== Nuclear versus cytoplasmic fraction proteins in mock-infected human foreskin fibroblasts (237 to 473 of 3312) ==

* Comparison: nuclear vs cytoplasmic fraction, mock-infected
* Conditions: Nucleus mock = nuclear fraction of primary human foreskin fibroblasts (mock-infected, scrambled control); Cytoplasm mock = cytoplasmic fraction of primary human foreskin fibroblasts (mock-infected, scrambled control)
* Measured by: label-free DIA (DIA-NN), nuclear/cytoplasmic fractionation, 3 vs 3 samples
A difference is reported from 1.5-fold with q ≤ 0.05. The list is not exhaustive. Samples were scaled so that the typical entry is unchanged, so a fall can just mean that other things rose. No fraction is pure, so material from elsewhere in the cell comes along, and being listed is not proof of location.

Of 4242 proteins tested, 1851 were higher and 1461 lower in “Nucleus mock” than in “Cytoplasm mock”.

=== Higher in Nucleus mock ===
UTP18 [Q9Y5J1]: 43×, 3/3 agree; FLOT2 [Q14254]: 43×, 3/3 agree; NIFK [Q9BYG3]: 43×, 3/3 agree; HNRNPU [Q00839]: 42×, 3/3 agree; PABPN1 [Q86U42]: 42×, 3/3 agree; UTP14A [Q9BVJ6]: 41×, 3/3 agree; SNU13 [P55769]: 41×, 3/3 agree; ADAM33 [Q9BZ11]: 41×, 3/3 agree; CPSF4 [O95639]: 40×, 3/3 agree; RSF1 [Q96T23]: 39×, 3/3 agree; INTS9 [Q9NV88]: 39×, 3/3 agree; SON [P18583]: 38×, 3/3 agree; RRP12 [Q5JTH9]: 37×, 3/3 agree; YLPM1 [P49750]: 37×, 3/3 agree; SF3B1 [O75533]: 37×, 3/3 agree; DDX39B [Q13838]: 37×, 3/3 agree; UTP20 [O75691]: 37×, 3/3 agree; DBN1 [Q16643]: 36×, 3/3 agree; CSTF3 [Q12996]: 36×, 3/3 agree; DCAF13 [Q9NV06]: 35×, 3/3 agree; NUP153 [P49790]: 35×, 3/3 agree; ACIN1 [Q9UKV3]: 35×, 3/3 agree; SLTM [Q9NWH9]: 35×, 3/3 agree; H1-10 [Q92522]: 34×, 3/3 agree; HNRNPM [P52272]: 34×, 3/3 agree; TOGARAM2 [Q6ZUX3]: 33×, 3/3 agree; RSL1D1 [O76021]: 33×, 3/3 agree; SEMA7A [O75326]: 33×, 3/3 agree; HEATR1 [Q9H583]: 33×, 3/3 agree.
SNRPA1 [P09661]: 33×, 3/3 agree; ARID1A [O14497]: 33×, 3/3 agree; KRT7 [P08729]: 31×, 3/3 agree; EXOSC10 [Q01780]: 31×, 3/3 agree; NUP35 [Q8NFH5]: 31×, 3/3 agree; SMARCA5 [O60264]: 31×, 3/3 agree; HNRNPH3 [P31942]: 30×, 3/3 agree; WDR12 [Q9GZL7]: 30×, 3/3 agree; DDX56 [Q9NY93]: 30×, 3/3 agree; C11orf98 [E9PRG8]: 30×, 3/3 agree; PRPF19 [Q9UMS4]: 30×, 3/3 agree; ZC3H14 [Q6PJT7]: 30×, 3/3 agree; SARNP [P82979]: 30×, 3/3 agree; ZC3H18 [Q86VM9]: 30×, 3/3 agree; SMARCA4 [P51532]: 30×, 3/3 agree; THY1 [P04216]: 29×, 3/3 agree; NOP16 [Q9Y3C1]: 29×, 3/3 agree; CDC5L [Q99459]: 29×, 3/3 agree; WDR33 [Q9C0J8]: 29×, 3/3 agree; PSPC1 [Q8WXF1]: 29×, 3/3 agree; ALYREF [Q86V81]: 28×, 3/3 agree; CYBRD1 [Q53TN4]: 28×, 3/3 agree; PHF2 [O75151]: 28×, 3/3 agree; ATAD2 [Q6PL18]: 28×, 3/3 agree; MTA2 [O94776]: 28×, 3/3 agree; SF3B2 [Q13435]: 28×, 3/3 agree; SNRNP200 [O75643]: 28×, 3/3 agree; PRPF8 [Q6P2Q9]: 28×, 3/3 agree; RMDN3 [Q96TC7]: 27×, 3/3 agree.
SMARCC2 [Q8TAQ2]: 27×, 3/3 agree; PWP2 [Q15269]: 27×, 3/3 agree; ZC3HC1 [Q86WB0]: 27×, 3/3 agree; KRT18 [P05783]: 27×, 3/3 agree; RAD21 [O60216]: 27×, 3/3 agree; EMG1 [Q92979]: 27×, 3/3 agree; AAAS [Q9NRG9]: 27×, 3/3 agree; NPM1 [P06748]: 27×, 3/3 agree; PRPF6 [O94906]: 27×, 3/3 agree; SF3B3 [Q15393]: 26×, 3/3 agree; OCC1 [Q8TAD7]: 26×, 3/3 agree; SYMPK [Q92797]: 26×, 3/3 agree; SNRNP40 [Q96DI7]: 26×, 3/3 agree; PRPF4 [O43172]: 26×, 3/3 agree; RBBP5 [Q15291]: 26×, 3/3 agree; CHAF1B [Q13112]: 26×, 3/3 agree; RGPD8/RANBP2/RGPD5 [O14715]: 25×, 3/3 agree; NIP7 [Q9Y221]: 25×, 3/3 agree; CAPN5 [O15484]: 25×, 3/3 agree; EXOSC3 [Q9NQT5]: 25×, 3/3 agree; BCAS2 [O75934]: 25×, 3/3 agree.

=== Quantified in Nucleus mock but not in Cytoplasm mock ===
SNRNP35 [Q16560]: 3/3 replicates; PHF14 [O94880]: 3/3 replicates; MTA3 [Q9BTC8]: 3/3 replicates; GLE1 [Q53GS7]: 3/3 replicates; NEFM [P07197]: 3/3 replicates; ZBTB45 [Q96K62]: 3/3 replicates; ZBTB38 [Q8NAP3]: 3/3 replicates; FCF1 [Q9Y324]: 3/3 replicates; ALPL [P05186]: 3/3 replicates; NCOA6 [Q14686]: 3/3 replicates; INTS10 [Q9NVR2]: 3/3 replicates; NOL8 [Q76FK4]: 3/3 replicates; HIC1 [Q14526]: 3/3 replicates; TRIM27 [P14373]: 3/3 replicates; NEGR1 [Q7Z3B1]: 3/3 replicates; CBX6 [O95503]: 3/3 replicates; MELTF [P08582]: 3/3 replicates; RREB1 [Q92766]: 3/3 replicates; CD55 [P08174]: 3/3 replicates; KMT2A [Q03164]: 3/3 replicates; SAP30L [Q9HAJ7]: 3/3 replicates; CCDC127 [Q96BQ5]: 3/3 replicates; KDM2B [Q8NHM5]: 3/3 replicates; CMSS1 [Q9BQ75]: 3/3 replicates; ZBTB2 [Q8N680]: 3/3 replicates.
PHF3 [Q92576]: 3/3 replicates; MED8 [Q96G25]: 3/3 replicates; TCF20 [Q9UGU0]: 3/3 replicates; SRCAP [Q6ZRS2]: 3/3 replicates; TTF1 [Q15361]: 3/3 replicates; PRDM2 [Q13029]: 3/3 replicates; ZNF446 [Q9NWS9]: 3/3 replicates; SETD1A [O15047]: 3/3 replicates; SMARCD3 [Q6STE5]: 3/3 replicates; ZNF148 [Q9UQR1]: 3/3 replicates; ZNF644 [Q9H582]: 3/3 replicates; CTCF [P49711]: 3/3 replicates; NBR1 [Q14596]: 3/3 replicates; ZMYND11 [Q15326]: 3/3 replicates; KRI1 [Q8N9T8]: 3/3 replicates; CENPC [Q03188]: 3/3 replicates; SENP1 [Q9P0U3]: 3/3 replicates; CHCHD6 [Q9BRQ6]: 3/3 replicates; RMDN2 [Q96LZ7]: 3/3 replicates; STRBP [Q96SI9]: 3/3 replicates; SMARCD1 [Q96GM5]: 3/3 replicates; INTS2 [Q9H0H0]: 3/3 replicates; PLGRKT [Q9HBL7]: 3/3 replicates; POLR1B [Q9H9Y6]: 3/3 replicates; PLAU [P00749]: 3/3 replicates.
INO80C [Q6PI98]: 3/3 replicates; HMG20A [Q9NP66]: 3/3 replicates; MBD3 [O95983]: 3/3 replicates; MED13L [Q71F56]: 3/3 replicates; ZNF668 [Q96K58]: 3/3 replicates; YEATS2 [Q9ULM3]: 3/3 replicates; POLR1F [Q3B726]: 3/3 replicates; ODF2 [Q5BJF6]: 3/3 replicates; TTC7A [Q9ULT0]: 3/3 replicates; RGPD5 [Q99666]: 3/3 replicates; GALNT15 [Q8N3T1]: 3/3 replicates; INA [Q16352]: 3/3 replicates; ZMYND8 [Q9ULU4]: 3/3 replicates; NTM [Q9P121]: 3/3 replicates; CCNC [P24863]: 3/3 replicates; FSAF1 [Q8NDD1]: 3/3 replicates; KDM5A [P29375]: 3/3 replicates; ARID2 [Q68CP9]: 3/3 replicates; THAP11 [Q96EK4]: 3/3 replicates; F13A1 [P00488]: 3/3 replicates; RRP36 [Q96EU6]: 3/3 replicates; NKTR [P30414]: 3/3 replicates; AMOTL1 [Q8IY63]: 3/3 replicates; INO80E [Q8NBZ0]: 3/3 replicates; KNOP1 [Q1ED39]: 3/3 replicates.
C18orf21 [Q32NC0]: 3/3 replicates; CDCA8 [Q53HL2]: 3/3 replicates; INTS15 [Q96N11]: 3/3 replicates; CLASRP [Q8N2M8]: 3/3 replicates.

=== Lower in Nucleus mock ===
RCC2 [Q9P258]: 13×, 3/3 agree; AKR1B1 [P15121]: 13×, 3/3 agree; GPI [P06744]: 13×, 3/3 agree; TUBA1C [Q9BQE3]: 13×, 3/3 agree; CBR3 [O75828]: 13×, 3/3 agree; MAT2A [P31153]: 13×, 3/3 agree; TBCD [Q9BTW9]: 13×, 3/3 agree; GSTM3 [P21266]: 13×, 3/3 agree; GOT2 [P00505]: 13×, 3/3 agree; GSTK1 [Q9Y2Q3]: 13×, 3/3 agree; NAPRT [Q6XQN6]: 13×, 2/2 agree; TUBB3 [Q13509]: 13×, 3/3 agree; BLVRA [P53004]: 13×, 2/2 agree; GDI2 [P50395]: 13×, 3/3 agree; CAPG [P40121]: 13×, 3/3 agree; RTCA [O00442]: 13×, 2/2 agree; PFN1 [P07737]: 13×, 3/3 agree; DPYSL2 [Q16555]: 13×, 3/3 agree; SNX18 [Q96RF0]: 12×, 2/2 agree; TXNDC5 [Q8NBS9]: 12×, 3/3 agree; RNH1 [P13489]: 12×, 3/3 agree.
GSTM2 [P28161]: 12×, 2/2 agree; TPT1 [P13693]: 12×, 3/3 agree; GARS1 [P41250]: 12×, 3/3 agree; NME1 [P15531]: 12×, 3/3 agree; ETHE1 [O95571]: 12×, 3/3 agree; PEA15 [Q15121]: 12×, 3/3 agree; NPEPPS [P55786]: 12×, 3/3 agree; PGK1 [P00558]: 12×, 3/3 agree; PRKG1 [Q13976]: 12×, 2/2 agree; PRDX6 [P30041]: 12×, 3/3 agree; SRP72 [O76094]: 12×, 3/3 agree; EEF2 [P13639]: 12×, 3/3 agree; G6PD [P11413]: 12×, 3/3 agree; S100A11 [P31949]: 12×, 3/3 agree; TUBA4A/TUBA1C/TUBA8 [P68366]: 12×, 3/3 agree; STMN1 [P16949]: 12×, 3/3 agree; RAD23A [P54725]: 12×, 2/2 agree; S100A16 [Q96FQ6]: 11×, 3/3 agree; IDH1 [O75874]: 11×, 3/3 agree; PYGM [P11217]: 11×, 2/2 agree; OSBPL9 [Q96SU4]: 11×, 2/2 agree.
SH3GLB1 [Q9Y371]: 11×, 2/2 agree; PRDX2 [P32119]: 11×, 3/3 agree; UBA1 [P22314]: 11×, 3/3 agree; IDH2 [P48735]: 11×, 3/3 agree; LYPLA1 [O75608]: 11×, 3/3 agree; OLA1 [Q9NTK5]: 11×, 3/3 agree; PRDX1 [Q06830]: 11×, 3/3 agree; NACA [E9PAV3]: 11×, 3/3 agree; RTN3 [O95197]: 11×, 3/3 agree; ANXA7 [P20073]: 11×, 2/2 agree; SRI [P30626]: 11×, 3/3 agree; SNX12 [Q9UMY4]: 11×, 2/2 agree; PSME2 [Q9UL46]: 11×, 3/3 agree; TAGLN2 [P37802]: 11×, 3/3 agree; HEXB [P07686]: 11×, 3/3 agree; EIF5A [P63241]: 11×, 3/3 agree; RASA1 [P20936]: 11×, 3/3 agree; OTUB1 [Q96FW1]: 11×, 2/2 agree; VAT1 [Q99536]: 11×, 3/3 agree; CDV3 [Q9UKY7]: 11×, 2/2 agree; IDH3A [P50213]: 11×, 2/2 agree.
AKR1A1 [P14550]: 11×, 3/3 agree; GNPDA1 [P46926]: 11×, 2/2 agree; GANAB [Q14697]: 11×, 3/3 agree; GLO1 [Q04760]: 10×, 3/3 agree; RELA [Q04206]: 10×, 3/3 agree; CNDP2 [Q96KP4]: 10×, 3/3 agree; LAMP1 [P11279]: 10×, 3/3 agree; CLIC1 [O00299]: 10×, 3/3 agree; PKM [P14618]: 10×, 3/3 agree; IVD [P26440]: 10×, 3/3 agree; PGD [P52209]: 10×, 3/3 agree; AK2 [P54819]: 10×, 3/3 agree; SH3BGRL [O75368]: 10×, 3/3 agree; ENO3 [P13929]: 10×, 3/3 agree; FSCN1 [Q16658]: 10×, 3/3 agree; HINT1 [P49773]: 10×, 3/3 agree.